Patatin like phospholipase domain containing 8 (PNPLA8) in Canis lupus [F6Y4R5]

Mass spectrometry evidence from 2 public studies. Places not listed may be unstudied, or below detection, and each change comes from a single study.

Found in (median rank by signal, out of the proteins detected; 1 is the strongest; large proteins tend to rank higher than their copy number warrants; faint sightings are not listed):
* endothelial colony-forming cells; no. 1700 of 7200 (1 study)

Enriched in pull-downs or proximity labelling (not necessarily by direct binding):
* claudin 15 pull-down vs GFP alone — anti-GFP pull-downs from MDCK-C7 cells expressing tagged human claudins or GFP — quantified only in Claudin 15 (n=4)
* claudin 2 pull-down vs GFP alone — anti-GFP pull-downs from MDCK-C7 cells expressing tagged human claudins or GFP — quantified only in Claudin 2 (n=4)